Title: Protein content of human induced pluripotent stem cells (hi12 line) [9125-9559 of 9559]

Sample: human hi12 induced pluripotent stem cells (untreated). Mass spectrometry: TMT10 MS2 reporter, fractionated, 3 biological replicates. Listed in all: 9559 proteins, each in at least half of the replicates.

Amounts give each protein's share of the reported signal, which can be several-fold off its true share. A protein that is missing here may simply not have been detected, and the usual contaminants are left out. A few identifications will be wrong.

rank	gene_name	accession	amount (ppm)	detected_in
9125	CNKSR1	Q969H4	2	3/3
9126	JAK2	O60674	1.9	3/3
9127	ANO1	Q5XXA6	1.9	3/3
9128	FAXC	Q5TGI0	1.9	2/3
9129	ANPEP	P15144	1.9	3/3
9130	FRZB	Q92765	1.9	3/3
9131	WTIP	A6NIX2	1.9	3/3
9132	DOLK	Q9UPQ8	1.9	2/3
9133	MFAP3	P55082	1.9	3/3
9134	ACHE	P22303	1.9	3/3
9135	PCNX3	Q9H6A9	1.9	3/3
9136	KIFC3	Q9BVG8	1.9	2/3
9137	ZNF711	Q9Y462	1.9	3/3
9138	ACAN	P16112	1.9	3/3
9139	STEAP1	Q9UHE8	1.9	2/3
9140	CCSER2	Q9H7U1	1.9	3/3
9141	IFIT3	O14879	1.9	3/3
9142	FCHO1	O14526	1.9	3/3
9143	CCNF	P41002	1.9	3/3
9144	SPATA2L	Q8IUW3	1.9	3/3
9145	SLC25A46	Q96AG3	1.9	3/3
9146	ALG14	Q96F25	1.9	2/3
9147	TET3	O43151	1.9	2/3
9148	KRBA1	A5PL33	1.9	3/3
9149	BCORL1	Q5H9F3	1.9	2/3
9150	FAM171B	Q6P995	1.9	2/3
9151	WNT5A/WNT5B	P41221	1.9	3/3
9152	C1orf94	Q6P1W5	1.9	2/3
9153	KCNK6	Q9Y257	1.9	3/3
9154	MAN1C1	Q9NR34	1.9	3/3
9155	HACE1	Q8IYU2	1.9	3/3
9156	COPRS	Q9NQ92	1.8	3/3
9157	JRKL	Q9Y4A0	1.8	2/3
9158	LYSMD3	Q7Z3D4	1.8	2/3
9159	GLMP	Q8WWB7	1.8	2/3
9160	RHPN1	Q8TCX5	1.8	3/3
9161	B4GALNT3	Q6L9W6	1.8	3/3
9162	DLG4	P78352	1.8	3/3
9163	PHTF2	Q8N3S3	1.8	3/3
9164	FLVCR2	Q9UPI3	1.8	2/3
9165	DEPTOR	Q8TB45	1.8	3/3
9166	TUB	P50607	1.8	3/3
9167	GIN1	Q9NXP7	1.8	2/3
9168	C1S	P09871	1.8	3/3
9169	IGFALS	P35858	1.8	3/3
9170	METTL22	Q9BUU2	1.8	3/3
9171	PDGFRL	Q15198	1.8	2/3
9172	ZSCAN25	Q6NSZ9	1.8	3/3
9173	ARHGEF4	E7EV07	1.8	3/3
9174	FZR1	Q9UM11	1.8	2/3
9175	CRIM1	Q9NZV1	1.8	3/3
9176	ZNF18	P17022	1.8	3/3
9177	ZNF140	P52738	1.8	2/3
9178	MATK	P42679	1.8	3/3
9179	TRMT2B	Q96GJ1	1.8	2/3
9180	CACNB3	P54284	1.8	3/3
9181	ZNF549	Q6P9A3	1.8	2/3
9182	MRFAP1	Q9Y605	1.8	2/3
9183	CENPP	Q6IPU0	1.8	3/3
9184	ZNF529	Q6P280	1.8	2/3
9185	C5orf34	Q96MH7	1.8	3/3
9186	FMNL1	K7EK60	1.8	2/3
9187	SH3BP5	O60239	1.8	3/3
9188	ARHGAP22	Q7Z5H3	1.8	2/3
9189	FAM219B	Q5XKK7	1.8	2/3
9190	IDS	P22304	1.8	2/3
9191	EEIG1	Q5T9C2	1.7	2/3
9192	NRP1	O14786	1.7	3/3
9193	TESMIN	Q9Y4I5	1.7	2/3
9194	COQ2	Q96H96	1.7	2/3
9195	ZNF354A	O60765	1.7	3/3
9196	SLC2A4	P14672	1.7	3/3
9197	FES	P07332	1.7	3/3
9198	TRIM47	Q96LD4	1.7	3/3
9199	ABHD5	Q8WTS1	1.7	3/3
9200	RNF19A	Q9NV58	1.7	2/3
9201	STXBP5L	Q9Y2K9	1.7	2/3
9202	LRATD1	Q96KN4	1.7	3/3
9203	USP30	Q70CQ3	1.7	3/3
9204	IGSF21	Q96ID5	1.7	3/3
9205	APPBP2	Q92624	1.7	3/3
9206	ETNK2	Q9NVF9	1.7	3/3
9207	GLI4	P10075	1.7	2/3
9208	CFAP418	Q96NL8	1.7	2/3
9209	SEMA6D	Q8NFY4	1.7	3/3
9210	FUOM	A2VDF0	1.7	3/3
9211	PCDHGB6/PCDHGB3	Q9Y5F9	1.7	3/3
9212	SOX12	O15370	1.7	2/3
9213	BTBD9	Q96Q07	1.7	2/3
9214	MOSPD3	O75425	1.7	3/3
9215	SDC3	O75056	1.7	3/3
9216	REPS2	Q8NFH8	1.7	3/3
9217	ZNF628	Q5EBL2	1.7	2/3
9218	PWWP2B	Q6NUJ5	1.7	3/3
9219	CUEDC1	Q9NWM3	1.6	3/3
9220	LRP5	O75197	1.6	2/3
9221	SEMA3D	O95025	1.6	3/3
9222	PAQR7	Q86WK9	1.6	3/3
9223	TMEM94	Q12767	1.6	3/3
9224	NATD1	Q8N6N6	1.6	3/3
9225	HAS3	O00219	1.6	2/3
9226	NMRK1	Q9NWW6	1.6	2/3
9227	PPP3CC	P48454	1.6	2/3
9228	STRADB	Q9C0K7	1.6	3/3
9229	NUDT19	A8MXV4	1.6	3/3
9230	SLC35E2A/SLC35E2B	P0CK97	1.6	3/3
9231	B3GALNT2	Q8NCR0	1.6	2/3
9232	ADAMTS1	Q9UHI8	1.6	3/3
9233	PRICKLE3	O43900	1.6	3/3
9234	FAM219A	Q8IW50	1.6	3/3
9235	DNAJC12	Q9UKB3	1.6	2/3
9236	SENP7	Q9BQF6	1.6	2/3
9237	NOS1	P29475	1.6	3/3
9238	CLOCK	O15516	1.6	3/3
9239	PDE6B	P35913	1.6	3/3
9240	EFEMP2	O95967	1.6	3/3
9241	KCTD21	Q4G0X4	1.6	2/3
9242	SOD3	P08294	1.6	3/3
9243	CC2D2A	Q9P2K1	1.6	2/3
9244	ZNF615	M0R0F8	1.6	3/3
9245	SAMD12	Q8N8I0	1.6	2/3
9246	ORAI2	Q96SN7	1.6	3/3
9247	ZNF443/ZNF799	Q9Y2A4	1.6	2/3
9248	FAM131B	Q86XD5	1.5	2/3
9249	LPAR2	Q9HBW0	1.5	3/3
9250	TFPI	P10646	1.5	3/3
9251	ZNF468	Q5VIY5	1.5	2/3
9252	HS6ST2	Q96MM7	1.5	2/3
9253	MAP3K11	Q16584	1.5	3/3
9254	DNAL4	O96015	1.5	2/3
9255	CDH4	P55283	1.5	2/3
9256	FICD	Q9BVA6	1.5	2/3
9257	SLC25A28	Q96A46	1.5	3/3
9258	DCHS1	Q96JQ0	1.5	2/3
9259	RADIL	Q96JH8	1.5	2/3
9260	GRAMD2B	Q96HH9	1.5	2/3
9261	FOSL2	P15408	1.5	3/3
9262	ZNF446	Q9NWS9	1.5	3/3
9263	SYTL1	Q8IYJ3	1.5	2/3
9264	ATF7IP2	Q5U623	1.5	2/3
9265	CHAC1	Q9BUX1	1.5	2/3
9266	LCORL	Q8N3X6	1.5	3/3
9267	KHK	P50053	1.5	2/3
9268	REV1	Q9UBZ9	1.5	3/3
9269	HIF1A	Q16665	1.5	2/3
9270	GPRIN2	O60269	1.5	3/3
9271	SEMA5A	Q13591	1.5	3/3
9272	DENND2A	Q9ULE3	1.5	3/3
9273	DUSP22	Q9NRW4	1.5	2/3
9274	CPEB4	Q17RY0	1.4	2/3
9275	KIF26A	Q9ULI4	1.4	2/3
9276	TRAF3	Q13114	1.4	3/3
9277	LRRTM4/LRRTM3	Q86VH4	1.4	2/3
9278	SLC2A10	O95528	1.4	2/3
9279	EMILIN1	Q9Y6C2	1.4	2/3
9280	IKBKE	Q14164	1.4	2/3
9281	HCFC2	Q9Y5Z7	1.4	2/3
9282	FAM8A1	Q9UBU6	1.4	3/3
9283	ZNF680	Q8NEM1	1.4	2/3
9284	ZHX3	Q9H4I2	1.4	2/3
9285	TNK1	Q13470	1.4	3/3
9286	TESC	Q96BS2	1.4	3/3
9287	TRAK2	O60296	1.4	2/3
9288	MCOLN1	Q9GZU1	1.4	3/3
9289	KANK4	Q5T7N3	1.4	3/3
9290	PCDH11Y/PCDH11X	Q9BZA8	1.4	3/3
9291	VWA2	Q5GFL6	1.4	3/3
9292	NXPE3	Q969Y0	1.4	3/3
9293	PLA2G6	O60733	1.4	2/3
9294	TAFAZZIN	Q16635	1.4	2/3
9295	HSD3B7	Q9H2F3	1.4	3/3
9296	METTL4	Q8N3J2	1.4	3/3
9297	SANBR	Q6NSI8	1.4	2/3
9298	LTBP4	Q8N2S1	1.4	2/3
9299	PPTC7	Q8NI37	1.4	3/3
9300	METTL25B	Q96FB5	1.3	2/3
9301	CIAO3	Q9H6Q4	1.3	3/3
9302	MOXD1	Q6UVY6	1.3	3/3
9303	TAF13	Q15543	1.3	2/3
9304	SMURF1	Q9HCE7	1.3	2/3
9305	PRKCG	P05129	1.3	2/3
9306	NEK8	Q86SG6	1.3	2/3
9307	SLC2A12	Q8TD20	1.3	3/3
9308	ANKRD49	Q8WVL7	1.3	3/3
9309	ASXL1	Q8IXJ9	1.3	2/3
9310	MIGA2	Q7L4E1	1.3	2/3
9311	ZSWIM9	Q86XI8	1.3	2/3
9312	PIGC	Q92535	1.3	2/3
9313	ATG4D	Q86TL0	1.3	2/3
9314	TRPV2	Q9Y5S1	1.3	2/3
9315	ZNF653	Q96CK0	1.3	3/3
9316	C4B/C4A	P0C0L5	1.3	3/3
9317	TSPYL2	Q9H2G4	1.3	3/3
9318	SH3BP2	P78314	1.3	3/3
9319	BEND4	Q6ZU67	1.3	3/3
9320	ACVR1B	P36896	1.2	3/3
9321	NPNT	Q6UXI9	1.2	3/3
9322	CTNND2	Q9UQB3	1.2	3/3
9323	RALGPS1	Q5JS13	1.2	2/3
9324	ZAP70	P43403	1.2	2/3
9325	MVP	Q14764	1.2	3/3
9326	E2F7	Q96AV8	1.2	3/3
9327	RASIP1	Q5U651	1.2	3/3
9328	CCDC120	Q96HB5	1.2	3/3
9329	KMT5A	Q9NQR1	1.2	3/3
9330	ZNF513	Q8N8E2	1.2	2/3
9331	TFAP2C	Q92754	1.2	3/3
9332	CCDC141	Q6ZP82	1.2	2/3
9333	HAPSTR1	Q14CZ0	1.2	3/3
9334	MMP9	P14780	1.2	3/3
9335	KLHL14	Q9P2G3	1.2	3/3
9336	CCBE1	Q6UXH8	1.2	3/3
9337	ATXN7	O15265	1.2	3/3
9338	TXNRD3	Q86VQ6	1.2	2/3
9339	ENTPD7	Q9NQZ7	1.2	3/3
9340	ZNF841	Q6ZN19	1.2	3/3
9341	SHC3	Q92529	1.2	2/3
9342	SYNPO2	Q9UMS6	1.2	3/3
9343	EGFLAM	Q63HQ2	1.2	2/3
9344	SLCO4C1	Q6ZQN7	1.1	3/3
9345	ZNF449	Q6P9G9	1.1	3/3
9346	MFSD1	Q9H3U5	1.1	3/3
9347	VAV1	P15498	1.1	3/3
9348	TPCN2	Q8NHX9	1.1	2/3
9349	LACC1	Q8IV20	1.1	3/3
9350	SOX5/SOX6	P35711	1.1	2/3
9351	VHL	P40337	1.1	2/3
9352	DYRK1B	Q9Y463	1.1	2/3
9353	ZFP90	Q8TF47	1.1	3/3
9354	GLI1	P08151	1.1	2/3
9355	SMUG1	Q53HV7	1.1	3/3
9356	BMP7	P18075	1.1	2/3
9357	PIGM	Q9H3S5	1.1	3/3
9358	GATA2	P23769	1.1	3/3
9359	TSPAN18	Q96SJ8	1.1	3/3
9360	CD177	Q8N6Q3	1.1	3/3
9361	ITPRIPL2	Q3MIP1	1.1	2/3
9362	IL6ST	P40189	1.1	3/3
9363	RGS12	O14924	1.1	3/3
9364	RBM48	Q5RL73	1.1	2/3
9365	MEIOC	A2RUB1	1.1	2/3
9366	PLEKHG6	Q3KR16	1.1	3/3
9367	FANCM	Q8IYD8	1.1	3/3
9368	AIRIM	Q9NX04	1.1	2/3
9369	PRRX2/PRRX1	Q99811	1.1	3/3
9370	PLCB1	Q9NQ66	1.1	2/3
9371	IFTAP	Q86VG3	1.1	3/3
9372	CHST3	Q7LGC8	1.1	2/3
9373	SLC39A8	Q9C0K1	1	2/3
9374	TMEM132B	Q14DG7	1	2/3
9375	RBM18	Q96H35	1	3/3
9376	CLCN2	P51788	1	3/3
9377	GIPC2	Q8TF65	1	2/3
9378	SNX21	Q969T3	1	2/3
9379	RHOBTB3	O94955	1	3/3
9380	CYP2J2	P51589	1	3/3
9381	DNAAF9	Q5TEA3	1	3/3
9382	MTHFD2L	F8W7P9	1	3/3
9383	PIGX	Q8TBF5	1	2/3
9384	FAM200A	Q8TCP9	1	3/3
9385	ATPSCKMT	Q6P4H8	0.99	2/3
9386	SMO	Q99835	0.99	2/3
9387	TECPR1	Q7Z6L1	0.98	3/3
9388	FBXW2	Q9UKT8	0.98	2/3
9389	FGF8/FGF17	P55075	0.97	2/3
9390	CEBPA	P49715	0.95	2/3
9391	STEAP2	Q8NFT2	0.94	2/3
9392	GRHL3	Q8TE85	0.93	3/3
9393	LAMC3	Q9Y6N6	0.93	3/3
9394	CDC14A	Q9UNH5	0.93	2/3
9395	DNAJC28	Q9NX36	0.93	3/3
9396	SIAH2	O43255	0.93	2/3
9397	IQCA1	Q86XH1	0.93	2/3
9398	TRIM16L/TRIM16	Q309B1	0.92	3/3
9399	PODXL2	Q9NZ53	0.91	3/3
9400	CHRDL1	Q9BU40	0.91	2/3
9401	ZNF236	Q9UL36	0.9	2/3
9402	B4GALT2	O60909	0.9	2/3
9403	RUBCN	Q92622	0.9	2/3
9404	EFNA5	P52803	0.9	2/3
9405	TYK2	P29597	0.89	2/3
9406	TMEM39B	Q9GZU3	0.89	2/3
9407	EPHB6	O15197	0.89	3/3
9408	ITPRID2	P28290	0.88	3/3
9409	TCEA3	O75764	0.88	2/3
9410	SUGCT	Q9HAC7	0.87	2/3
9411	OTUB2	Q96DC9	0.87	2/3
9412	HSPA1L	P34931	0.86	3/3
9413	CRB2	Q5IJ48	0.86	2/3
9414	KDM4D	Q6B0I6	0.86	2/3
9415	VAMP2	P63027	0.86	3/3
9416	RFXANK	O14593	0.86	3/3
9417	MED21	Q13503	0.86	3/3
9418	CCDC34	Q96HJ3	0.86	2/3
9419	LOXL1	Q08397	0.86	3/3
9420	OSBP2	Q969R2	0.85	2/3
9421	C1QL1/C1QL3/C1QL2	O75973	0.85	3/3
9422	HENMT1	Q5T8I9	0.85	2/3
9423	ATP8B1	O43520	0.84	3/3
9424	SOX21	Q9Y651	0.83	3/3
9425	ATP8A2	Q9NTI2	0.83	3/3
9426	RASSF1	Q9NS23	0.83	2/3
9427	CST1	P01037	0.82	3/3
9428	MTUS1	Q9ULD2	0.82	2/3
9429	PRMT2	P55345	0.81	2/3
9430	EPB41L4A	Q9HCS5	0.81	2/3
9431	ASTN1	O14525	0.81	2/3
9432	CYP4X1	Q8N118	0.8	2/3
9433	METAP1D	Q6UB28	0.8	3/3
9434	LRP11	Q86VZ4	0.8	3/3
9435	SLC35C2	Q9NQQ7	0.8	2/3
9436	TLNRD1	Q9H1K6	0.8	2/3
9437	PLEKHA4	Q9H4M7	0.79	2/3
9438	JAM2	P57087	0.79	2/3
9439	DUSP7	Q16829	0.79	2/3
9440	PTPN18	Q99952	0.79	2/3
9441	AMD1	P17707	0.79	3/3
9442	RPS6KA5	O75582	0.78	2/3
9443	BMAL1	O00327	0.78	2/3
9444	ZNF827	Q17R98	0.78	2/3
9445	TMEM184B	Q9Y519	0.78	3/3
9446	POLD4	Q9HCU8	0.77	2/3
9447	RAB40C	Q96S21	0.77	2/3
9448	ZNF26	P17031	0.77	2/3
9449	ACSBG1	Q96GR2	0.76	2/3
9450	BLZF1	Q9H2G9	0.76	2/3
9451	RTL10	Q7L3V2	0.75	2/3
9452	CCDC149	Q6ZUS6	0.75	2/3
9453	ZNF212	Q9UDV6	0.75	2/3
9454	POMC	P01189	0.75	3/3
9455	ZNF710	Q8N1W2	0.75	2/3
9456	LYRM9	A8MSI8	0.74	2/3
9457	PTPDC1	A2A3K4	0.74	2/3
9458	SYT3	Q9BQG1	0.73	3/3
9459	CCDC191	Q8NCU4	0.73	2/3
9460	RNF187	Q5TA31	0.73	3/3
9461	POU3F4/POU3F3	P49335	0.72	2/3
9462	ISL2	Q96A47	0.72	2/3
9463	CNRIP1	Q96F85	0.72	3/3
9464	TMEM178B	H3BS89	0.72	2/3
9465	CPM	P14384	0.71	3/3
9466	SYK	P43405	0.71	3/3
9467	PLEKHG4	Q58EX7	0.7	2/3
9468	ADAMTS3	O15072	0.7	2/3
9469	NAT8L	Q8N9F0	0.7	2/3
9470	SGSM1	Q2NKQ1	0.7	2/3
9471	ZNF250	P15622	0.7	2/3
9472	ZNF749	O43361	0.69	2/3
9473	ZNF81/ZNF175	P51508	0.69	3/3
9474	ICA1L	Q8NDH6	0.68	2/3
9475	KLHDC8B	Q8IXV7	0.67	3/3
9476	PAG1	Q9NWQ8	0.67	2/3
9477	RIPK4	P57078	0.67	2/3
9478	MISP	Q8IVT2	0.66	2/3
9479	GK5	Q6ZS86	0.65	2/3
9480	HOXB6	P17509	0.65	3/3
9481	IFIT1	P09914	0.64	2/3
9482	CPXM2	Q8N436	0.64	3/3
9483	ABHD2	P08910	0.63	3/3
9484	IGFBP4	P22692	0.63	2/3
9485	TTBK2	Q6IQ55	0.63	2/3
9486	C2CD2L	O14523	0.62	2/3
9487	ZNF77	Q15935	0.62	2/3
9488	EIF2B4	A0A087WTA5	0.62	3/3
9489	MAN2A2	P49641	0.62	2/3
9490	TUSC1	Q2TAM9	0.62	2/3
9491	NFATC2	Q13469	0.61	3/3
9492	PCDH10	Q9P2E7	0.61	2/3
9493	ST3GAL2	Q16842	0.61	2/3
9494	ESPNL	Q6ZVH7	0.6	2/3
9495	EOMES	O95936	0.6	2/3
9496	LEPROT	O15243	0.6	3/3
9497	SEMA3C	Q99985	0.6	2/3
9498	SMTNL1	A8MU46	0.6	2/3
9499	BCL11A	Q9H165	0.59	2/3
9500	TRIM8	Q9BZR9	0.58	2/3
9501	CR2	P20023	0.57	2/3
9502	SLC46A1	Q96NT5	0.57	3/3
9503	UBE2E2	Q96LR5	0.57	2/3
9504	ZBTB4	Q9P1Z0	0.57	2/3
9505	SCARF1	Q14162	0.57	2/3
9506	SYNPO	Q8N3V7	0.55	2/3
9507	ZNF57	Q68EA5	0.54	2/3
9508	DGKK	Q5KSL6	0.54	3/3
9509	RITA1	Q96K30	0.53	3/3
9510	NAIF1	Q69YI7	0.53	3/3
9511	ZNF780B	Q9Y6R6	0.52	2/3
9512	ECM1	Q16610	0.51	2/3
9513	USP35	Q9P2H5	0.5	2/3
9514	NABP1	Q96AH0	0.5	3/3
9515	RBM20	Q5T481	0.49	2/3
9516	CLIC3	O95833	0.48	2/3
9517	PKDCC	Q504Y2	0.48	3/3
9518	DMRTA1	Q5VZB9	0.47	3/3
9519	HPD	P32754	0.47	2/3
9520	ZNF697	Q5TEC3	0.47	3/3
9521	TSNARE1	Q96NA8	0.47	2/3
9522	PCDHAC2	Q9Y5I4	0.47	2/3
9523	SLC7A10	Q9NS82	0.46	3/3
9524	INPP5D	Q92835	0.46	2/3
9525	LIPG	Q9Y5X9	0.46	2/3
9526	LRP12	Q9Y561	0.45	3/3
9527	ANKRD45	Q5TZF3	0.45	2/3
9528	KANSL1L	A0AUZ9	0.45	2/3
9529	CKMT2	P17540	0.45	2/3
9530	ZNF84	P51523	0.45	2/3
9531	NECTIN4	Q96NY8	0.44	2/3
9532	BNC1	Q01954	0.42	2/3
9533	EPHB3	P54753	0.42	2/3
9534	TGFBR3	Q03167	0.42	2/3
9535	ARHGEF28	Q8N1W1	0.42	2/3
9536	ZNF71	Q9NQZ8	0.41	2/3
9537	PCNX1	Q96RV3	0.41	2/3
9538	XK	P51811	0.41	2/3
9539	FLYWCH1	Q4VC44	0.41	2/3
9540	COLEC10	Q9Y6Z7	0.4	2/3
9541	ALS2CL	Q60I27	0.4	2/3
9542	IRF9	Q00978	0.4	2/3
9543	KDM7A	Q6ZMT4	0.39	2/3
9544	PROS1	P07225	0.38	2/3
9545	CLSTN2	Q9H4D0	0.38	3/3
9546	SP140L/SP140	Q9H930	0.37	3/3
9547	SPRED2	Q7Z698	0.37	2/3
9548	ENTPD5	O75356	0.35	2/3
9549	APBA2	Q99767	0.35	3/3
9550	KLHL21	Q9UJP4	0.35	2/3
9551	LYPD3	O95274	0.33	2/3
9552	LIN7B	Q9HAP6	0.33	2/3
9553	GFOD1	Q9NXC2	0.31	3/3
9554	FAM53B	Q14153	0.26	2/3
9555	BICDL2	A1A5D9	0.25	2/3
9556	POLH	Q9Y253	0.24	2/3
9557	ZNF394	Q53GI3	0.22	2/3
9558	PRSS35	Q8N3Z0	0.19	3/3
9559	SDK2	Q58EX2	0.15	2/3